# Bos taurus CLIC4, Chloride intracellular channel protein 4 [Q9XSA7]

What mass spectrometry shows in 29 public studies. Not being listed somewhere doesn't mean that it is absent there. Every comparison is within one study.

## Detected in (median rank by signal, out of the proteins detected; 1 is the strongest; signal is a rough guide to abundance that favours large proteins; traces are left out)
* soft palate epithelial cells (Bos taurus with Foot-and-mouth disease virus): no. 80 of 2400 (1 study)
* endometrial epithelial cells: no. 68 of 1700 (1 study)
* submandibular gland: no. 95 of 3100 (1 study)
* kidney: no. 280 of 5200 (1 study)
* blastocyst: no. 270 of 2200 (2 studies, 240 to 310)
* granulosa cells: no. 400 of 4100 (1 study)
* oocytes: no. 210 of 840 (1 study)
* embryo: no. 340 of 1700 (1 study)
* corpus luteum: no. 360 of 1700 (1 study)
* 4-6 cell embryo: no. 360 of 1600 (1 study)
* arcuate nucleus: no. 590 of 4300 (1 study)
* testis: no. 720 of 4400 (1 study)
* milk somatic cells: no. 440 of 1500 (1 study)
* 8-12 cell embryo: no. 460 of 1600 (1 study)
* rumen epithelium: no. 920 of 3000 (1 study)
* myoblasts: no. 1200 of 4800 (1 study)
* cumulus cells: no. 850 of 2100 (1 study)
* anterior pituitary: no. 1300 of 3800 (1 study)
* cerebral cortex: no. 730 of 1200 (1 study)
* MDBK cells: no. 1200 of 3100 (1 study)
* peripheral blood lymphocytes: no. 1000 of 1900 (1 study)
* MDBK cells (Bos taurus with Caprine alphaherpesvirus 1): no. 1400 of 3100 (1 study)

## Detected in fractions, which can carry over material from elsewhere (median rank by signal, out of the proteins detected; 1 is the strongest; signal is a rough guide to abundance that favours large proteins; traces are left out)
* uterine fluid, extracellular vesicles: no. 130 of 1600 (2 studies, 51 to 200)
* milk, extracellular vesicles: no. 94 of 500 (2 studies, 49 to 140)
* BL20 cells, extracellular vesicles (Bos taurus with Theileria annulata): no. 210 of 810 (1 study)
* seminal plasma, extracellular vesicles: no. 500 of 1800 (1 study)
* heart, mitochondria: no. 950 of 3500 (1 study)

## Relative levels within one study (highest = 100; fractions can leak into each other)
* ovarian medulla decellularized extracellular matrix 100, ovarian cortex decellularized extracellular matrix 97, endometrium decellularized extracellular matrix 48, oviduct decellularized extracellular matrix 35

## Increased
* culture medium of knee articular cartilage explants from 1-2-week-old calves; dexamethasone vs untreated: 2.6-fold (n=3)
* culture medium of knee articular cartilage explants from 1-2-week-old calves; dexamethasone vs none, both with injury plus cytokines: 2.1-fold (n=3)
* corpus luteum of German Fleckvieh dairy cows; pregnancy month >7 vs month 1-2: 1.8-fold (n=8)
* pools of 4 in vivo-developed embryos from Holstein donor cows; blastocyst vs 8-12 cell stage: 2.3-fold (n=4)